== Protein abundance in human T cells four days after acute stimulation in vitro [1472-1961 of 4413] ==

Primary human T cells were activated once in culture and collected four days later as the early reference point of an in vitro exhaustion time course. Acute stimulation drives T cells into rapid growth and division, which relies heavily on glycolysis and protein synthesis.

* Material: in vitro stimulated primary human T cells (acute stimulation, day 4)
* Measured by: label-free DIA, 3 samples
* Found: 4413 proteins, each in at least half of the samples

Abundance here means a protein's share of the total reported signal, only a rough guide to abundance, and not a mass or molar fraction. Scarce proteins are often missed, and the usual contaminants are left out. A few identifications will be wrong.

gene	abundance (ppm)
AAMP	52
ATAD3A	52
PREB	52
CCDC47	52
MMS19	52
SLC25A1	52
DSP	52
COPS7B	52
HEXB	52
BIN1	52
MAP1LC3B2	52
ARL2	51
PYM1	51
PTPRCAP	51
EMC2	51
CTSW	51
PITHD1	51
GNPNAT1	51
TUBA8	51
UBE2D3	50
DIDO1	50
DHODH	50
XRN1	50
CCDC6	50
ACTL6A	50
THUMPD1	50
RSRC2	50
SQSTM1	50
CLINT1	50
RIF1	50
BLVRA	50
WDR12	50
POTEI	50
PRF1	50
RIPOR2	49
SIL1	49
ERAP2	49
TRAF3IP3	49
NPLOC4	49
MOB1B	49
COPS5	49
ELP1	49
VPS4B	49
MRPS27	49
INPP4B	49
H1-10	49
TOMM34	48
THYN1	48
RNMT	48
SDF2L1	48
RPLP2	48
ADD3	48
OGFOD1	48
DCTN2	48
GNA13	48
RBM26	48
MTX1	48
GNL3	48
GNL1	48
CDK9	48
GTPBP1	48
RRAS2	48
NDUFS7	48
AFM	48
STT3B	47
IPO9	47
CARM1	47
RAB33B	47
GPX4	47
GPRIN3	47
ISOC1	47
PML	47
POR	47
PSME3IP1	47
ZNF622	47
POLRMT	47
DCK	47
CTNNBL1	47
CHD4	47
SRSF9	46
SH3BGRL3	46
CTBP1	46
DARS2	46
PPT1	46
DCXR	46
CUTC	46
PTCD3	46
CIAPIN1	46
ASMTL	46
GTF3C5	46
GTF2F2	46
UHRF1	46
CPSF2	46
NDUFA13	46
REEP5	46
RAB2A	45
NOB1	45
PLPBP	45
IMPDH1	45
STK4	45
PPP4R2	45
HSP90AB3P	45
TRB	45
MRPL22	45
DDX47	45
FBXO22	45
AARSD1	45
ELF1	44
IST1	44
NOP9	44
PDXK	44
TBL2	44
AASDHPPT	44
POLA2	44
BYSL	44
SNRPC	44
SAR1A	44
RFC1	44
GALNT2	44
NUP37	44
PRPS2	44
RPAP3	44
XCL1	44
PIK3CD	44
NMD3	44
NOP58	43
CLASP2	43
TXN	43
PBK	43
ENOPH1	43
ARFGAP2	43
NOSIP	43
DNAJC13	43
PITRM1	43
DHX38	43
AK6	43
PARVG	43
NOP16	43
NT5DC1	43
BABAM2	43
NUP35	43
VRK1	43
DHRS7	43
RGS14	43
STUB1	43
MRPL44	42
SAR1B	42
HELLS	42
EPB41	42
P4HA2	42
DDB2	42
PSD4	42
COASY	42
TBCE	42
DCUN1D5	42
RABGGTB	42
ATP2A3	42
TRAPPC3	42
CDK18	42
DCTN3	42
CPSF3	42
TMEM43	42
UBR5	42
NAGK	42
ILK	42
RPS6KA3	42
ALDH16A1	41
PRDX3	41
PPP1CC	41
MRPL58	41
DHX16	41
CDKAL1	41
ARHGEF2	41
RAB11FIP1	41
SNX17	41
MAGED2	41
TRAF1	41
NLE1	41
RAVER1	41
RRP12	41
EIF2B3	41
METAP1	40
ELP2	40
PPP4C	40
SRP19	40
AARS2	40
RO60	40
SNAP29	40
RALA	40
STK39	40
CD8A	40
ZMPSTE24	40
PXK	40
PSMB5	40
NFATC2	40
KIFC1	40
GPATCH4	40
RBMX	40
PABPN1	40
NAA35	39
LSG1	39
EEF1E1	39
SNRPGP15	39
TRABD	39
HDAC2	39
PIK3R1	39
RPRD1B	39
CLPB	39
NSF	39
CDC73	39
MRPL47	39
PRDX5	39
AGFG1	39
AP1S1	39
HEATR5B	39
MRPL38	38
PELO	38
CRKL	38
FAF2	38
NELFB	38
SH2D2A	38
ITPR1	38
EIF4G3	38
SMN1	38
TRIP13	38
PSMF1	38
MRRF	38
TRA2B	38
AP3D1	38
FYB1	38
EIF1AY	38
SMS	38
HLA-H	38
EPB41L2	38
HVCN1	38
ADAR	38
TAOK3	38
TMEM214	37
NCBP2	37
DRG2	37
GBF1	37
AQR	37
NDUFA9	37
NACA4P	37
ITGB1	37
TCAF2	37
AAAS	37
IL2RG	37
OSTF1	37
TRMT1	37
HOOK3	37
OCIAD1	37
CD2AP	37
ITGB7	37
CTH	37
TTC27	37
DNAAF5	37
UQCR10	37
CRYZ	37
IVD	36
NUDCD3	36
GSDMD	36
DPP4	36
PEPD	36
CUL4A	36
SLAMF1	36
MRPS34	36
NTMT1	36
POP1	36
APOO	36
ADAM10	36
OTUD6B	36
PKN1	36
SF3A2	36
NSUN5	36
TMX2	36
RNPS1	36
DNAJB4	36
WASF2	36
HACD3	36
GUK1	36
MRPS28	36
HGS	35
MAD1L1	35
EIF2D	35
SPAG9	35
HCCS	35
COLGALT1	35
STXBP3	35
EXOSC8	35
MPG	35
ACBD3	35
PPIG	35
COX20	35
ALCAM	35
NCKAP1L	35
TNPO3	35
XPO4	34
SUPT6H	34
PRMT3	34
SKIC8	34
PUS7	34
ARHGAP4	34
ERG28	34
MRPL17	34
SPTLC2	34
NDUFB3	34
FAF1	34
NIPSNAP1	34
DNM3	34
COPE	34
SLC39A14	34
BRIX1	34
BCAT1	34
IRF2BP2	34
ALDH1B1	33
SLC7A1	33
STRN	33
RELA	33
NOP56	33
MRPL18	33
SYPL1	33
PGRMC2	33
SH3GL1	33
GIT1	33
POLR1A	33
ARFGEF1	33
ARHGAP30	33
PRPSAP2	33
ZRANB2	33
YARS2	33
GSTK1	33
CSTF3	33
ZPR1	33
SELL	32
GPKOW	32
CELF1	32
DCUN1D1	32
MTFP1	32
BUD31	32
QDPR	32
MRPL23	32
ARL1	32
EXOSC7	32
TIGAR	32
NDUFAF2	32
DAP3	31
CNPY2	31
DERL1	31
SGTA	31
PRKAR2A	31
DYNC1LI2	31
STAT4	31
DNAJA2	31
PYGB	31
CDK5RAP3	31
CZIB	31
PTRH2	31
EXOSC1	31
LRRC8C	31
SNU13	31
STK17B	31
BCLAF1	31
SLC25A22	31
MYDGF	31
TRIP12	31
CD81	31
ISG20	30
ATG13	30
LSS	30
ACAA1	30
POLA1	30
RB1	30
RAB10	30
RIC8A	30
CARS2	30
KIF15	30
UBR7	30
MRPS7	30
LACTB2	30
GMIP	30
DENR	30
ABCD3	30
RTRAF	30
PPP2CA	30
ARFIP2	30
SCO1	30
HIBCH	30
FANCI	30
NDUFS5	30
UBAP2	30
EIF2B4	30
TNFRSF1B	30
GLIPR2	29
HLA-DRA	29
DDX19A	29
SON	29
GSTM1	29
LTV1	29
STING1	29
IL4I1	29
DNAJC19	29
NUFIP2	29
ASCC3	29
IWS1	29
STIM1	29
LUC7L	29
NSDHL	29
ZC3H4	29
CTSC	29
PAF1	29
CIRBP	29
TERF2IP	29
RAB13	29
MYOF	29
SRA1	29
PTER	29
RNASEH2A	29
TTK	29
GCLM	29
HDGFL2	29
VAV1	29
RAB5A	28
WBP11	28
GEMIN4	28
HMMR	28
SH3GLB1	28
MRPS26	28
APOL2	28
AAK1	28
POTEJ	28
MRPS6	28
ATP13A1	28
COG6	28
SKP1	28
TKFC	28
MRPL19	28
GAR1	28
HSPA2	28
RNF20	28
RTCA	28
LPXN	28
CAPNS1	28
CERS2	28
CDC123	28
NLN	28
MRPS16	28
NIPSNAP2	28
SETD3	28
NFS1	28
MCCC1	28
MAPRE2	28
GPD2	28
GPHN	28
SUN2	27
KDSR	27
SLC43A3	27
PRIM2	27
LNPEP	27
WDR18	27
TMEM205	27
MYO18A	27
RABEP1	27
BOLA2	27
GAPVD1	27
WDR5	27
GINS1	27
ADISSP	27
ILVBL	27
CFDP1	27
CALU	27
LPCAT1	27
TBL3	27
HSPA1L	27
CANT1	27
CPT2	27
PECAM1	27
TMED4	27
SOAT1	27
LIG3	27
ERI1	27
CIAO1	27
ACTR1B	27
FKBP15	27
PELP1	27
CWF19L1	27
SRPK1	27
CCDC51	27
PREX1	27
RBM10	27